## TG 54:10

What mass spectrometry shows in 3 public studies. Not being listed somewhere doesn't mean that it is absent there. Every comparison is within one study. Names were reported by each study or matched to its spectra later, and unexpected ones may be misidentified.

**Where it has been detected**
blood plasma (Homo sapiens); 2 studies
BT-549 cells (Homo sapiens); 1 study

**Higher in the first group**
eleostearic acid (25 µM, 8 h) vs vehicle, both with non-targeting siRNA, in human BT-549 breast cancer cells: 140× (n=3)
eleostearic acid (25 µM, 8 h) vs vehicle, both with ACSL1 siRNA, in human BT-549 breast cancer cells: 110× (n=3)